PSMC4, 26S proteasome regulatory subunit 6B in Bos taurus

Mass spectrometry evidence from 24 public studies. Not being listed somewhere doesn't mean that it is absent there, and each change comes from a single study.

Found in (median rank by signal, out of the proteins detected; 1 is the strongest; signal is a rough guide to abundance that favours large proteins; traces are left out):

granulosa cells — #370 of 4100 (1 study)
anterior pituitary — #370 of 3800 (1 study)
MDBK cells — #460 of 3100 (1 study)
myoblasts — #580 of 4800 (1 study)
MDBK cells (Bos taurus with Caprine alphaherpesvirus 1) — #470 of 3100 (1 study)
rumen epithelium — #520 of 3000 (1 study)
kidney — #840 of 5200 (1 study)
testis — #820 of 4400 (1 study)
8-12 cell embryo — #560 of 1600 (1 study)
blastocyst — #670 of 2200 (2 studies, 560 to 790)
corpus luteum — #610 of 1700 (1 study)
arcuate nucleus — #970 of 4300 (1 study)
endometrial epithelial cells — #660 of 1700 (1 study)
soft palate epithelial cells (Bos taurus with Foot-and-mouth disease virus) — #800 of 2400 (1 study)
submandibular gland — #910 of 3100 (1 study)
peripheral blood lymphocytes — #740 of 1900 (1 study)
4-6 cell embryo — #710 of 1600 (1 study)
vitreous humor — #620 of 1200 (1 study)
cumulus cells — #1000 of 2100 (1 study)
embryo — #950 of 1700 (1 study)
sperm — #1200 of 2100 (2 studies, 1200 to 1300)

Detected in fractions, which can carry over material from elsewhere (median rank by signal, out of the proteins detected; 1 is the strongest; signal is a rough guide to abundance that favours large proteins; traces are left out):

lens cortex, soluble fraction — #140 of 710 (1 study)
lens cortex, insoluble fraction — #370 of 1200 (1 study)
oviduct, decellularized extracellular matrix — #580 of 2500 (1 study)
ovarian cortex, decellularized extracellular matrix — #510 of 1900 (1 study)
ovarian medulla, decellularized extracellular matrix — #560 of 2200 (1 study)
seminal plasma, extracellular vesicles — #520 of 1800 (1 study)
endometrium, decellularized extracellular matrix — #580 of 1900 (1 study)

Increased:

small extracellular vesicles isolated by ultracentrifugation from foetal bovine serum | heat inactivation after EV depletion vs heat inactivation before EV depletion | 2.1× (n=3)

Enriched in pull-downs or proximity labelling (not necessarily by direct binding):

immunoprecipitates from bovine testis | MCP21 (anti-alpha2) pull-down vs OX8 control antibody pull-down | 5.2× (n=4)
immunoprecipitates from bovine testis | anti-alpha4s pull-down vs OX8 control antibody pull-down | 3.8× (n=4)

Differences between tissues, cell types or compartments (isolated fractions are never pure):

insoluble fraction of lens cortex fiber cells from bovine lenses | outer cortex region 2 vs inner cortex | 1.6× higher (n=4)